**Igbp1 (Immunoglobulin-binding protein 1), Rattus norvegicus [O08836]**

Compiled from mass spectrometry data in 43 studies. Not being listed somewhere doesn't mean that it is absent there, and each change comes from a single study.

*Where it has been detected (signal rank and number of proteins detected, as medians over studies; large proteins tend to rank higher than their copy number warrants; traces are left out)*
spinal cord	#1600 of 5500 (4 studies, 85 to 2300)
cerebral cortex	#1600 of 3900 (1 study)
cerebellar white matter	#1900 of 4900 (1 study)
heart primordium	#2300 of 7200 (1 study)
primitive heart tube	#2500 of 7100 (1 study)
PC12 cells	#1600 of 2900 (2 studies, 780 to 2400)
frontal cortex	#2500 of 5800 (2 studies, 1800 to 3100)
trigeminal ganglion	#2300 of 4800 (1 study)
INS-1E cells	#3400 of 10000 (1 study)
kidney	#2700 of 6200 (4 studies, 1900 to 4300)
cerebellum molecular layer	#2500 of 5100 (1 study)
heart left ventricle	#2100 of 3300 (2 studies, 1800 to 2300)
lung	#3200 of 7600 (2 studies, 3100 to 3200)
cultured neuronal cells	#2900 of 6300 (1 study)
hippocampus	#3300 of 8000 (3 studies, 2600 to 3300)
cardiomyocytes	#2600 of 4700 (2 studies, 2400 to 2900)
liver	#2400 of 3800 (6 studies, 1400 to 4600)
left ventricle	#3000 of 5400 (1 study)
lateral septum	#2500 of 3800 (1 study)
medial prefrontal cortex	#2800 of 4500 (1 study)
left atrium	#3200 of 5600 (1 study)
submandibular gland	#3000 of 4700 (1 study)
right ventricle	#3200 of 5300 (1 study)
right atrium	#3300 of 5700 (1 study)
heart	#3100 of 4600 (5 studies, 1100 to 3200)
neurointermediate lobe of pituitary	#4100 of 7400 (2 studies, 3400 to 4800)
bone marrow mesenchymal stromal cells	#4400 of 7300 (1 study)
NR8383 cells	#4000 of 6000 (1 study)

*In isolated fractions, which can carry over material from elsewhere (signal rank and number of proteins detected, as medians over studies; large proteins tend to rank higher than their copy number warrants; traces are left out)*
INS-1E cells, cytoplasm	#1800 of 6800 (1 study)
frontal cortex, synaptosomes	#2000 of 6700 (1 study)

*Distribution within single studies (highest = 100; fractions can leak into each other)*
fractions of INS-1E cells: cytoplasm 100, whole 36, membranes 4, nucleus 3

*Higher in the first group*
ventricular heart tissue of 3-week-old rats | Rbm20 knockout vs wild type | 1.5× (n=8)
membrane-enriched fraction of rat L6 myoblast cell line differentiated into myotubes | 7-day myotubes vs undifferentiated myoblasts | 1.4× (n=3)

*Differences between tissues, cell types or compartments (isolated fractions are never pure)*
Rattus norvegicus INS-1E cells | cytoplasm vs total lysate | 1.8× higher (n=3)
Rattus norvegicus INS-1E cells | membrane fraction vs total lysate | 9.5× lower (n=3)
Rattus norvegicus INS-1E cells | nucleus vs total lysate | 12× lower (n=3)
Rattus norvegicus | testis vs liver, both fresh frozen | quantified only in liver frozen (n=4)